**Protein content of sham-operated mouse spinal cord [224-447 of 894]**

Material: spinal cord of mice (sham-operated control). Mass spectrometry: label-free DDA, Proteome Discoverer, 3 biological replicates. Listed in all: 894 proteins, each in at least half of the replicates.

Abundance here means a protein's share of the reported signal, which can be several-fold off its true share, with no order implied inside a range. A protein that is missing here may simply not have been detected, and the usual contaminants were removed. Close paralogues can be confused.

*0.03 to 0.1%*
* Ak1, Adenylate kinase isoenzyme 1
* Akr1a1, Aldo-keto reductase family 1 member A1
* Aldh2, Aldehyde dehydrogenase, mitochondrial
* Ap2b1, AP-2 complex subunit beta
* Atp2a2, Sarcoplasmic/endoplasmic reticulum calcium ATPase 2
* Atp5if1, ATPase inhibitor, mitochondrial
* Atp5me, ATP synthase F(0) complex subunit e, mitochondrial
* Atp5mf, ATP synthase F(0) complex subunit f, mitochondrial
* Atp6v0a1, V-type proton ATPase 116 kDa subunit a 1
* Bcas1, Breast carcinoma-amplified sequence 1 homolog
* Bola2, BolA-like protein 2
* Camk2b, Calcium/calmodulin-dependent protein kinase type II subunit beta
* Cct8, T-complex protein 1 subunit theta
* Ckm, Creatine kinase M-type
* Cntnap1, Contactin-associated protein 1
* Cox6c, Cytochrome c oxidase subunit 6C
* Dctn2, Dynactin subunit 2
* Dlst, Dihydrolipoyllysine-residue succinyltransferase component of 2-oxoglutarate dehydrogenase complex, mitochondrial
* Dync1li2, Cytoplasmic dynein 1 light intermediate chain 2
* Epb41l2, Band 4.1-like protein 2
* Etfa, Electron transfer flavoprotein subunit alpha, mitochondrial
* Fasn, Fatty acid synthase
* Gnai2, Guanine nucleotide-binding protein G(i) subunit alpha-2
* Gstp1, Glutathione S-transferase P 1
* H2ac25, Histone H2A type 3
* Hint1, Adenosine 5'-monophosphoramidase HINT1
* Hspa4l, Heat shock 70 kDa protein 4L
* Impa1, Inositol monophosphatase 1
* Krt8, Keratin, type II cytoskeletal 8
* Ldha, L-lactate dehydrogenase A chain
* Lmna, Prelamin-A/C
* Mobp, Myelin-associated oligodendrocyte basic protein
* Msn, Moesin
* Ndrg1, Protein NDRG1
* Ndufa4, Cytochrome c oxidase subunit NDUFA4
* Ndufs3, NADH dehydrogenase [ubiquinone] iron-sulfur protein 3, mitochondrial
* P01864, Ig gamma-2A chain C region secreted form
* Pdxk, Pyridoxal kinase
* Pfn1, Profilin-1
* Pgm1, Phosphoglucomutase-1
* Phb1, Prohibitin 1
* Phgdh, D-3-phosphoglycerate dehydrogenase
* Ppp2r1a, Serine/threonine-protein phosphatase 2A 65 kDa regulatory subunit A alpha isoform
* Ppp3ca, Protein phosphatase 3 catalytic subunit alpha
* Psma6, Proteasome subunit alpha type-6
* Rac1, Ras-related C3 botulinum toxin substrate 1
* Ran, GTP-binding nuclear protein Ran
* Sdhb, Succinate dehydrogenase [ubiquinone] iron-sulfur subunit, mitochondrial
* Septin2, Septin-2
* Septin7, Septin-7
* Taldo1, Transaldolase
* Tcp1, T-complex protein 1 subunit alpha
* Tf, Serotransferrin
* Tpm1, Tropomyosin alpha-1 chain
* Vat1, Synaptic vesicle membrane protein VAT-1 homolog

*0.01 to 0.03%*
* Aars1, Alanine--tRNA ligase, cytoplasmic
* Acaa2, 3-ketoacyl-CoA thiolase, mitochondrial
* Acadl, Long-chain specific acyl-CoA dehydrogenase, mitochondrial
* Acsl6, Long-chain-fatty-acid--CoA ligase 6
* Actbl2, Beta-actin-like protein 2
* Actr1a, Alpha-centractin
* Ahcyl1, S-adenosylhomocysteine hydrolase-like protein 1
* Ahsg, Alpha-2-HS-glycoprotein
* Akr1b1, Aldo-keto reductase family 1 member B1
* Aldh1l1, Cytosolic 10-formyltetrahydrofolate dehydrogenase
* Aldh5a1, Succinate-semialdehyde dehydrogenase, mitochondrial
* Aldh6a1, Methylmalonate-semialdehyde/malonate-semialdehyde dehydrogenase [acylating], mitochondrial
* Ank1, Ankyrin-1
* Ank2, Ankyrin-2
* Ap2m1, AP-2 complex subunit mu
* Atp5f1e, ATP synthase F(1) complex subunit epsilon, mitochondrial
* Atp6v1c1, V-type proton ATPase subunit C 1
* Atp6v1h, V-type proton ATPase subunit H
* Basp1, Brain acid soluble protein 1
* Bcan, Brevican core protein
* Bphl, Serine hydrolase BPHL
* Bsg, Basigin
* Ca3, Carbonic anhydrase 3
* Cadps, Calcium-dependent secretion activator 1
* Calb2, Calretinin
* Calr, Calreticulin
* Cap1, Adenylyl cyclase-associated protein 1
* Capza2, F-actin-capping protein subunit alpha-2
* Capzb, F-actin-capping protein subunit beta
* Cbr1, Carbonyl reductase [NADPH] 1
* Cct3, T-complex protein 1 subunit gamma
* Cct4, T-complex protein 1 subunit delta
* Cct6a, T-complex protein 1 subunit zeta
* Cct7, T-complex protein 1 subunit eta
* Cdc37, Hsp90 co-chaperone Cdc37
* Cdc42, Cell division control protein 42 homolog
* Cfl2, Cofilin-2
* Clta, Clathrin light chain A
* Cmpk1, UMP-CMP kinase
* Cndp2, Cytosolic non-specific dipeptidase
* Coro1c, Coronin-1C
* Cox5b, Cytochrome c oxidase subunit 5B, mitochondrial
* Cox6a1, Cytochrome c oxidase subunit 6A1, mitochondrial
* Cox6b1, Cytochrome c oxidase subunit 6B1
* Crmp1, Dihydropyrimidinase-related protein 1
* Csrp1, Cysteine and glycine-rich protein 1
* Cyc1, Cytochrome c1, heme protein, mitochondrial
* Cycs, Cytochrome c, somatic
* Cyfip2, Cytoplasmic FMR1-interacting protein 2
* Dbi, Acyl-CoA-binding protein
* Ddah1, N(G),N(G)-dimethylarginine dimethylaminohydrolase 1
* Ddt, D-dopachrome decarboxylase
* Dnm3, Dynamin-3
* Dpysl5, Dihydropyrimidinase-related protein 5
* Dstn, Destrin
* Echs1, Enoyl-CoA hydratase, mitochondrial
* Eef1a2, Elongation factor 1-alpha 2
* Eef1g, Elongation factor 1-gamma
* Eif4a2, Eukaryotic initiation factor 4A-II
* Endod1, Endonuclease domain-containing 1 protein
* Ermn, Ermin
* Fabp5, Fatty acid-binding protein 5
* Fga, Fibrinogen alpha chain
* Fscn1, Fascin
* G6pdx, Glucose-6-phosphate 1-dehydrogenase X
* Gatd3, Glutamine amidotransferase-like class 1 domain-containing protein 3, mitochondrial
* Gdi2, Rab GDP dissociation inhibitor beta
* Gnb1, Guanine nucleotide-binding protein G(I)/G(S)/G(T) subunit beta-1
* Gphn, Gephyrin
* Gsn, Gelsolin
* H1-4, Histone H1.4
* Hadhb, Trifunctional enzyme subunit beta, mitochondrial
* Hapln1, Hyaluronan and proteoglycan link protein 1
* Hdhd2, Haloacid dehalogenase-like hydrolase domain-containing protein 2
* Hepacam, Hepatic and glial cell adhesion molecule
* Hnrnpa3, Heterogeneous nuclear ribonucleoprotein A3
* Hnrnph1, Heterogeneous nuclear ribonucleoprotein H
* Hnrnpm, Heterogeneous nuclear ribonucleoprotein M
* Hnrnpu, Heterogeneous nuclear ribonucleoprotein U
* Hp, Haptoglobin
* Hprt1, Hypoxanthine-guanine phosphoribosyltransferase
* Hsp90b1, Endoplasmin
* Hspa4, Heat shock 70 kDa protein 4
* Hspb1, Heat shock protein beta-1
* Hsph1, Heat shock protein 105 kDa
* Idh1, Isocitrate dehydrogenase [NADP] cytoplasmic
* Idh3g, Isocitrate dehydrogenase [NAD] subunit gamma 1, mitochondrial
* Ighg1, Ig gamma-1 chain C region, membrane-bound form
* Ivd, Isovaleryl-CoA dehydrogenase, mitochondrial
* Lap3, Cytosol aminopeptidase
* Lgi3, Leucine-rich repeat LGI family member 3
* Lsamp, Limbic system-associated membrane protein
* Lum, Lumican
* Map4, Microtubule-associated protein 4
* Mapk3, Mitogen-activated protein kinase 3
* Myh4, Myosin-4
* Myh9, Myosin-9
* Napb, Beta-soluble NSF attachment protein
* Napg, Gamma-soluble NSF attachment protein
* Ncdn, Neurochondrin
* Ndufa2, NADH dehydrogenase [ubiquinone] 1 alpha subcomplex subunit 2
* Ndufb9, NADH dehydrogenase [ubiquinone] 1 beta subcomplex subunit 9
* Ndufs2, NADH dehydrogenase [ubiquinone] iron-sulfur protein 2, mitochondrial
* Nipsnap1, Protein NipSnap homolog 1
* Nme1, Nucleoside diphosphate kinase A
* Npepps, Puromycin-sensitive aminopeptidase
* Nptn, Neuroplastin
* Omg, Oligodendrocyte-myelin glycoprotein
* Oxct1, Succinyl-CoA:3-ketoacid coenzyme A transferase 1, mitochondrial
* P4hb, Protein disulfide-isomerase
* Padi2, Protein-arginine deiminase type-2
* Pak1, Serine/threonine-protein kinase PAK 1
* Pc, Pyruvate carboxylase, mitochondrial
* Pcsk1n, ProSAAS
* Pdxp, Chronophin
* Pfkp, ATP-dependent 6-phosphofructokinase, platelet type
* Pfn2, Profilin-2
* Pgd, 6-phosphogluconate dehydrogenase, decarboxylating
* Phyhipl, Phytanoyl-CoA hydroxylase-interacting protein-like
* Pip4k2a, Phosphatidylinositol 5-phosphate 4-kinase type-2 alpha
* Prdx3, Thioredoxin-dependent peroxide reductase, mitochondrial
* Psat1, Phosphoserine aminotransferase
* Psma7, Proteasome subunit alpha type-7
* Pura, Transcriptional activator protein Pur-alpha
* Pzp, Pregnancy zone protein
* Rab11b, Ras-related protein Rab-11B
* Rala, Ras-related protein Ral-A
* Rap1gds1, Rap1 GTPase-GDP dissociation stimulator 1
* Rhog, Rho-related GTP-binding protein RhoG
* Rida, 2-iminobutanoate/2-iminopropanoate deaminase
* Rpl13, Large ribosomal subunit protein eL13
* Rpl18, Large ribosomal subunit protein eL18
* Rpl6, Large ribosomal subunit protein eL6
* Rps17, Small ribosomal subunit protein eS17
* Rps3a, Small ribosomal subunit protein eS1
* Rps6, Small ribosomal subunit protein eS6
* Rpsa, Small ribosomal subunit protein uS2
* Rrbp1, Ribosome-binding protein 1
* Rtn4, Reticulon-4
* Rufy3, Protein RUFY3
* Septin5, Septin-5
* Septin8, Septin-8
* Serpina3k, Serine protease inhibitor A3K
* Serpinb1a, Leukocyte elastase inhibitor A
* Sfxn3, Sideroflexin-3
* Sfxn5, Sideroflexin-5
* Slc12a5, Solute carrier family 12 member 5
* Slc25a4, ADP/ATP translocase 1
* Slc2a1, Solute carrier family 2, facilitated glucose transporter member 1
* Slc4a4, Electrogenic sodium bicarbonate cotransporter 1
* Sncg, Gamma-synuclein
* St13, Hsc70-interacting protein
* Stip1, Stress-induced-phosphoprotein 1
* Sv2a, Synaptic vesicle glycoprotein 2A
* Syngr3, Synaptogyrin-3
* Synj1, Synaptojanin-1
* Tbcb, Tubulin-folding cofactor B
* Tln1, Talin-1
* Tomm70, Mitochondrial import receptor subunit TOM70
* Tst, Thiosulfate sulfurtransferase
* Tubb2b, Tubulin beta-2B chain
* Uba52, Ubiquitin-ribosomal protein eL40 fusion protein
* Ube2n, Ubiquitin-conjugating enzyme E2 N
* Ube2v1, Ubiquitin-conjugating enzyme E2 variant 1
* Usp5, Ubiquitin carboxyl-terminal hydrolase 5
* Vamp2, Vesicle-associated membrane protein 2
* Vapb, Vesicle-associated membrane protein-associated protein B
* Vdac3, Non-selective voltage-gated ion channel VDAC3
* Wdr1, WD repeat-containing protein 1